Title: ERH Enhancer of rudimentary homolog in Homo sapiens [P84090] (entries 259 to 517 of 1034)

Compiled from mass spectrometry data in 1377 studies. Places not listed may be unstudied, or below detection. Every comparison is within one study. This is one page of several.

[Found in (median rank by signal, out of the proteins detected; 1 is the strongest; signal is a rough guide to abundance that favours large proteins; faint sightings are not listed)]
OVCAR-8 cells; no. 620 of 6000 (3 studies, 480 to 1200)
ovary; no. 480 of 3600 (2 studies, 340 to 610)
HCT116 cells; no. 570 of 5100 (34 studies, middle half 370 to 830)
SKM-1 cells; no. 620 of 6000 (1 study)
SKOV3-IP1 cells; no. 640 of 6300 (1 study)
SIG-M5 cells; no. 620 of 5800 (1 study)
PSN1 cells; no. 760 of 8900 (1 study)
TT cells; no. 730 of 8100 (1 study)
A549-ACE2 cells (Homo sapiens with Severe acute respiratory syndrome coronavirus 2); no. 610 of 5700 (3 studies, 370 to 2500)
ChiPS4 cells; no. 500 of 3900 (1 study)
GAMG cells; no. 680 of 7000 (2 studies, 660 to 700)
high-grade glioma; no. 480 of 3500 (2 studies, 420 to 540)
epidermis of skin equivalent; no. 500 of 3700 (1 study)
SK-MEL-147 cells; no. 730 of 8000 (1 study)
NT2 cells; no. 640 of 6100 (2 studies, 570 to 710)
PLB-985 cells; no. 640 of 5900 (1 study)
BJ-5ta cells; no. 660 of 6400 (1 study)
HPDE cells; no. 420 of 2500 (1 study)
NCI-H660 cells; no. 810 of 9500 (1 study)
pluripotent stem cell-derived neurons; no. 530 of 4100 (1 study)
bile duct; no. 570 of 4600 (1 study)
SNU-423 cells; no. 680 of 6600 (1 study)
SUM159PT cells; no. 620 of 5500 (5 studies, 190 to 1600)
Huh7 cells (Homo sapiens with Severe acute respiratory syndrome coronavirus 2); no. 650 of 5900 (2 studies, 500 to 800)
nasal epithelium ALI culture; no. 550 of 4300 (1 study)
granulosa cells; no. 500 of 3400 (3 studies, 270 to 620)
HFF-1 cells; no. 590 of 4700 (4 studies, 420 to 1000)
U251 cells; no. 630 of 5400 (3 studies, 430 to 760)
nasal mucosa; no. 540 of 4000 (1 study)
lung alveoli; no. 350 of 1700 (1 study)
NCI-H1975 cells; no. 760 of 7900 (1 study)
A549 cells (Homo sapiens with Influenza A virus); no. 720 of 7100 (4 studies, 200 to 1300)
2-cell embryo; no. 670 of 6100 (1 study)
C3A cells; no. 510 of 3400 (1 study)
thymus; no. 480 of 3100 (1 study)
renal proximal tubular epithelial cells; no. 750 of 7500 (1 study)
mesangial cells; no. 720 of 6800 (1 study)
A431/CCKBR cells; no. 510 of 3500 (1 study)
embryonic stem cells; no. 730 of 7100 (6 studies, 100 to 1700)
ML-2 cells; no. 660 of 5800 (1 study)
SD-1 cells; no. 660 of 5700 (1 study)
renal proximal tubular epithelial cells (Homo sapiens with BK polyomavirus); no. 760 of 7500 (1 study)
honeycomb cyst airway; no. 520 of 3500 (1 study)
endothelial colony forming cells; no. 800 of 8300 (1 study)
ACHN cells; no. 510 of 3400 (1 study)
cholangiocytes; no. 760 of 7500 (1 study)
THP-1 cells (Homo sapiens with Semliki Forest virus); no. 620 of 4900 (1 study)
SUIT-2 cells; no. 420 of 2300 (2 studies)
induced regulatory T cells; no. 520 of 3500 (1 study)
AMO-1 cells; no. 550 of 3900 (2 studies, 380 to 730)
nasal epithelium ALI culture (Homo sapiens with Severe acute respiratory syndrome coronavirus 2); no. 580 of 4300 (1 study)
CD4+CCR6+ T cells; no. 620 of 5000 (1 study)
regulatory T cells; no. 490 of 3100 (1 study)
MIA PaCa-2 cells; no. 640 of 5100 (13 studies, middle half 380 to 1100)
RKO cells; no. 670 of 5600 (8 studies, middle half 510 to 1300)
MCF7 cells; no. 580 of 4200 (35 studies, middle half 360 to 1100)
PC-3 cells; no. 730 of 6600 (8 studies, middle half 600 to 1400)
LNCaP AI cells; no. 740 of 6700 (1 study)
oral squamous cell carcinoma; no. 610 of 4600 (1 study)
MDA-MB-436 cells; no. 360 of 1600 (1 study)
LS180 cells; no. 940 of 11000 (1 study)
293T cells (Homo sapiens with Severe acute respiratory syndrome coronavirus 2); no. 790 of 7600 (1 study)
THP-1 cells; no. 620 of 4600 (18 studies, middle half 480 to 910)
ECRF24 cells; no. 520 of 3300 (1 study)
HBEC3-KT cells; no. 620 of 4600 (1 study)
Capan-2 cells; no. 450 of 2400 (3 studies, 430 to 850)
cultured cancer cells; no. 830 of 8300 (1 study)
hair shaft; no. 190 of 440 (1 study)
LNCaP cells; no. 710 of 6000 (7 studies, 210 to 2200)
SaOS-2 cells; no. 670 of 5400 (2 studies, 330 to 1000)
placental villi; no. 520 of 3200 (1 study)
HT-1080 cells; no. 660 of 5000 (5 studies, 260 to 2800)
RPE1 cells; no. 570 of 3800 (4 studies, 220 to 1800)
Burkitt lymphoma tumor; no. 650 of 4900 (1 study)
endometrium; no. 590 of 4000 (1 study)
activated CD4+ T cells; no. 550 of 3400 (1 study)
glomeruli; no. 590 of 3800 (2 studies, 430 to 750)
skin tumor; no. 760 of 6500 (1 study)
epithelial cells; no. 510 of 2900 (1 study)
JeKo-1 cells; no. 710 of 5500 (1 study)
HL-60 cells; no. 650 of 4600 (6 studies, 22 to 1500)
MRC-5 cells; no. 570 of 3500 (3 studies, 380 to 1000)
monocyte-derived mature dendritic cells (Homo sapiens with Human alphaherpesvirus 2); no. 600 of 3900 (1 study)
LS174T cells; no. 660 of 4700 (2 studies, 380 to 940)
NB4 cells; no. 680 of 4900 (2 studies, 550 to 800)
H226 cells; no. 540 of 3100 (1 study)
iPSC-derived myoblasts; no. 730 of 5700 (1 study)
esophageal epithelium; no. 480 of 2500 (1 study)
conventional CD4+ T cells; no. 530 of 3000 (1 study)
urothelial cells (Homo sapiens with BK polyomavirus); no. 840 of 7500 (1 study)
iPSC-derived cardiomyocytes; no. 750 of 6000 (5 studies, 370 to 1200)
articular chondrocytes; no. 610 of 4000 (2 studies, 380 to 850)
naive pluripotent stem cells; no. 640 of 4300 (1 study)
HepAD38 cells; no. 650 of 4400 (1 study)
mature monocyte-derived dendritic cells (Homo sapiens with human herpesvirus 2); no. 610 of 3800 (1 study)
LUHMES cells; no. 680 of 4700 (2 studies, 600 to 760)
BLM cells; no. 870 of 7700 (1 study)
urothelial cells; no. 860 of 7500 (1 study)
HUVEC; no. 860 of 7500 (4 studies, 240 to 1500)
colorectal cancer organoids; no. 790 of 6200 (3 studies, 410 to 2600)
cortical neurons; no. 460 of 2200 (1 study)
HFF-1 cells (Homo sapiens with Human betaherpesvirus 5); no. 710 of 5100 (1 study)
proximal tubular epithelial cells; no. 800 of 6400 (1 study)
SK-N-SH cells (Homo sapiens with Severe acute respiratory syndrome coronavirus 2); no. 690 of 4600 (1 study)
monocyte-derived mature dendritic cells (Homo sapiens with Human alphaherpesvirus 1); no. 630 of 3900 (1 study)
A375 cells; no. 780 of 5900 (14 studies, middle half 490 to 1300)
mature monocyte-derived dendritic cells (Homo sapiens with human herpesvirus 1); no. 620 of 3800 (1 study)
HFFF-TERT fibroblasts (Homo sapiens with human cytomegalovirus); no. 870 of 7300 (1 study)
ascending colon; no. 490 of 2300 (1 study)
UM-UC-3 cells; no. 740 of 5200 (1 study)
HPAC cells; no. 500 of 2400 (3 studies, 430 to 2000)
CD3+ T cells; no. 570 of 3100 (1 study)
PL45 cells; no. 520 of 2500 (1 study)
CFPAC-1 cells; no. 480 of 2200 (2 studies, 480 to 490)
T47D cells; no. 640 of 3800 (7 studies, 130 to 3600)
intestine; no. 480 of 2200 (1 study)
Hs 766T cells; no. 510 of 2400 (2 studies, 510 to 520)
Caki-1 cells; no. 490 of 2200 (3 studies, 480 to 1200)
HPAF-II cells; no. 640 of 3800 (2 studies, 500 to 790)
skin-derived mast cells; no. 670 of 4100 (1 study)
MDA-MB-231 cells; no. 670 of 4100 (37 studies, middle half 430 to 1000)
TEX cells; no. 860 of 6800 (1 study)
differentiated neural progenitor cells; no. 810 of 5900 (1 study)
monocyte-derived mature dendritic cells; no. 660 of 3900 (1 study)
pancreatic tumor; no. 750 of 5100 (4 studies, 450 to 1500)
skull bone marrow; no. 700 of 4300 (1 study)
B cells; no. 740 of 4900 (2 studies, 380 to 1100)
SNU-C5 cells (Homo sapiens with Escherichia coli); no. 1000 of 9100 (1 study)
KBM-7 cells; no. 930 of 7500 (1 study)
small airway; no. 550 of 2600 (1 study)
uterine fluid; no. 530 of 2400 (1 study)
Panc-1 cells; no. 800 of 5600 (8 studies, middle half 580 to 940)
MKL-1 cells (Homo sapiens with Merkel cell polyomavirus); no. 680 of 3900 (1 study)
colon goblet cells; no. 890 of 6800 (1 study)
1BR3-hTERT cells; no. 930 of 7400 (1 study)
N/TERT keratinocytes; no. 740 of 4700 (1 study)
LGG275 astrocytoma cells; no. 790 of 5300 (1 study)
liver sinusoidal endothelial cells; no. 900 of 6800 (1 study)
differentiated neurons; no. 620 of 3200 (1 study)
bone marrow; no. 680 of 3800 (2 studies, 630 to 720)
aortic endothelial cells; no. 850 of 6100 (2 studies, 360 to 1400)
induced neurons; no. 840 of 5900 (5 studies, 15 to 1900)
C-33 A cells; no. 400 of 1400 (1 study)
dental pulp stem cells; no. 720 of 4400 (1 study)
HepG2 cells; no. 840 of 5800 (21 studies, middle half 420 to 1200)
K562 cells; no. 860 of 6000 (22 studies, middle half 390 to 2000)
U2OS cells; no. 760 of 4800 (20 studies, middle half 560 to 1600)
thyroid gland; no. 700 of 4000 (3 studies, 270 to 1100)
iPSC-derived neuronal cells; no. 970 of 7600 (1 study)
A549 cells; no. 870 of 6200 (27 studies, middle half 480 to 1400)
transplanted colon organoids; no. 760 of 4700 (1 study)
BT-474 cells; no. 860 of 6100 (3 studies, 220 to 2000)
PEO1 cells; no. 880 of 6300 (1 study)
monocyte-derived dendritic cells; no. 510 of 2100 (1 study)
HPNE cells; no. 780 of 4900 (1 study)
dermis; no. 560 of 2500 (2 studies, 480 to 640)
H4 cells; no. 800 of 5100 (1 study)
SNU-C5 cells; no. 1000 of 8000 (1 study)
lung; no. 650 of 3400 (9 studies, middle half 620 to 900)
medulloblastoma; no. 980 of 7700 (2 studies, 560 to 1400)
low-grade serous ovarian carcinoma cell lines; no. 830 of 5500 (1 study)
skull; no. 730 of 4200 (2 studies, 610 to 860)
monocyte-derived macrophages; no. 800 of 5000 (8 studies, middle half 420 to 1200)
neuroepithelial stem cells; no. 640 of 3200 (1 study)
BT-20 cells; no. 880 of 6000 (2 studies, 480 to 1300)
U937 cells; no. 830 of 5400 (6 studies, 440 to 1500)
brain organoids (Homo sapiens with Oropouche virus); no. 830 of 5200 (1 study)
Calu-3 cells; no. 980 of 7400 (2 studies, 590 to 1400)
meibomian gland carcinoma cells; no. 700 of 3800 (1 study)
T24 cells; no. 870 of 5700 (3 studies, 360 to 1400)
tumor interstitial fluid; no. 540 of 2200 (1 study)
embryoid bodies; no. 980 of 7200 (1 study)
MOLT-4 cells; no. 860 of 5600 (2 studies, 650 to 1100)
neural retina; no. 330 of 810 (1 study)
synovial fibroblasts; no. 740 of 4100 (2 studies, 630 to 850)
monocytes; no. 680 of 3400 (2 studies, 470 to 890)
mature monocyte-derived dendritic cells; no. 720 of 3800 (1 study)
colorectal adenoma; no. 840 of 5200 (2 studies, 680 to 1000)
myotubes; no. 590 of 2500 (3 studies, 570 to 1400)
HK-2 cells (Homo sapiens with Severe acute respiratory syndrome coronavirus 2); no. 770 of 4300 (1 study)
glioblastoma stem cells; no. 640 of 2900 (2 studies, 340 to 930)
KMS-34 cells; no. 800 of 4700 (1 study)
lymph node; no. 530 of 2000 (1 study)
MFM223 and MDA-MB-231 cells; no. 980 of 6900 (1 study)
neuroblastoma cells; no. 470 of 1600 (3 studies, 41 to 700)
SU-DIPGXIII cells; no. 610 of 2600 (1 study)
oral squamous cell carcinoma tissue; no. 490 of 1700 (1 study)
pancreatic stellate cells; no. 610 of 2600 (2 studies, 560 to 660)
OMM2.3 cells; no. 680 of 3300 (1 study)
OE33 cells; no. 810 of 4600 (2 studies, 650 to 960)
N/TERT-1 keratinocytes; no. 1000 of 6900 (1 study)
mature scar; no. 450 of 1400 (1 study)
triple-negative breast cancer cells; no. 580 of 2300 (1 study)
H1688 cells; no. 570 of 2200 (1 study)
VCaP cells; no. 970 of 6300 (2 studies, 910 to 1000)
prostate; no. 620 of 2500 (3 studies, 390 to 1200)
iPSC-derived neural stem cells (Homo sapiens with Zika virus); no. 480 of 1500 (1 study)
retinal pigment epithelium; no. 1000 of 7100 (1 study)
Caki-2 cells; no. 570 of 2100 (2 studies, 520 to 610)
H4 neuroglioma cells; no. 730 of 3500 (1 study)
THP-1 cells (Homo sapiens with Mycobacterium marinum); no. 690 of 3100 (1 study)
SiHa cells; no. 470 of 1400 (1 study)
MO3.13 cells; no. 560 of 2000 (3 studies, 530 to 710)
colon; no. 830 of 4400 (5 studies, 330 to 2100)
NCM460 cells; no. 460 of 1300 (1 study)
breast lobules; no. 380 of 900 (1 study)
subcutaneous adipose tissue; no. 790 of 3900 (3 studies, 640 to 2300)
keratinocytes; no. 810 of 4100 (4 studies, 480 to 1200)
iPSC-derived neural stem cells (Homo sapiens with Dengue virus); no. 490 of 1500 (1 study)
H1299 cells; no. 1100 of 7300 (3 studies, 200 to 1100)
AC16 cells (Homo sapiens with Severe acute respiratory syndrome coronavirus 2); no. 840 of 4400 (1 study)
urothelial tumor cells; no. 780 of 3700 (1 study)
HFF-1 cells (Homo sapiens with Monkeypox virus); no. 700 of 3000 (1 study)
A549 cells (Homo sapiens with Severe acute respiratory syndrome coronavirus 2); no. 810 of 4100 (4 studies, 460 to 1700)
MDA-MB-468 cells; no. 940 of 5400 (4 studies, 460 to 1200)
SW1463 cells; no. 1200 of 8600 (1 study)
cardiac organoids; no. 910 of 5000 (2 studies, 780 to 1000)
LNCaP-abl cells; no. 560 of 1900 (1 study)
retina; no. 830 of 4100 (2 studies, 610 to 1100)
ventricular zone; no. 660 of 2600 (1 study)
femoral artery; no. 800 of 3600 (1 study)
lung tumor; no. 850 of 4100 (4 studies, 560 to 2600)
iPSC-derived neurons; no. 990 of 5600 (4 studies, 220 to 2500)
SW480 and SW620 cells; no. 800 of 3700 (1 study)
myoblasts (Homo sapiens with Zika virus); no. 760 of 3300 (1 study)
skin mast cells; no. 720 of 2900 (1 study)
Panc 10.05 cells; no. 990 of 5500 (1 study)
pancreatic ductal adenocarcinoma cells; no. 510 of 1400 (1 study)
MRC-5 cells (Homo sapiens with Simian adenovirus Y25 with Severe acute respiratory syndrome coronavirus 2); no. 1000 of 5900 (1 study)
induced hepatocytes; no. 1000 of 5900 (1 study)
Caco-2 cells; no. 920 of 4500 (7 studies, 450 to 1600)
NB1 cells; no. 1300 of 8300 (2 studies, 270 to 2200)
tumor pericytes; no. 1000 of 5600 (1 study)
dermal fibroblasts; no. 1100 of 5800 (7 studies, 270 to 3600)
iPSC-derived neural stem cells; no. 540 of 1500 (1 study)
skin fibroblasts; no. 920 of 4400 (7 studies, 440 to 2000)
leukocytes; no. 410 of 880 (1 study)
lentoid bodies; no. 1300 of 8700 (1 study)
3D intestinal model; no. 460 of 1100 (1 study)
RPMI-8226 cells; no. 980 of 4900 (3 studies, 300 to 1700)
internal thoracic artery endothelial cells; no. 780 of 3000 (1 study)
neutrophils; no. 770 of 2900 (5 studies, 240 to 1800)
Caco-2 cells (Homo sapiens with Severe acute respiratory syndrome coronavirus 2); no. 1000 of 5100 (4 studies, 900 to 1800)
fibroblasts (Homo sapiens with Murine respirovirus); no. 1200 of 7300 (1 study)
A-498 cells; no. 1100 of 5300 (2 studies, 530 to 1600)
thyroid; no. 630 of 1900 (1 study)
H1792 cells; no. 780 of 2900 (1 study)
enteroids; no. 1200 of 6300 (1 study)
pancreatic cancer cell lines; no. 860 of 3500 (1 study)
hepatocyte-like cells; no. 830 of 3300 (1 study)
AsPC-1 cells; no. 940 of 4000 (3 studies, 480 to 1000)
glioblastoma; no. 810 of 2900 (6 studies, 200 to 1400)
brainstem organoids; no. 820 of 3000 (1 study)
cortical plate; no. 760 of 2600 (1 study)
iPSC-derived dopaminergic neurons; no. 1400 of 8800 (1 study)
glioblastoma primary cells; no. 850 of 3200 (1 study)
OV81.2 cells; no. 1300 of 7200 (1 study)
A549 cells (Homo sapiens with Human adenovirus C serotype 5); no. 1100 of 5600 (1 study)
cultured adipocytes; no. 1200 of 6000 (1 study)